**Twinfilin (twf) in Aedes aegypti [Q17A58]**

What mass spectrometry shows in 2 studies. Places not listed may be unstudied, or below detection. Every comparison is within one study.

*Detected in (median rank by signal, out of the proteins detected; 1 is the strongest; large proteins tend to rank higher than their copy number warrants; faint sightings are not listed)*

* midgut; rank 900 of 2900 (1 study)
* testis (Aedes aegypti with Wolbachia pipientis); rank 1000 of 2400 (1 study)

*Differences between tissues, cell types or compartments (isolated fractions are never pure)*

* Aedes aegypti | early embryo vs testis | quantified only in testis (n=3)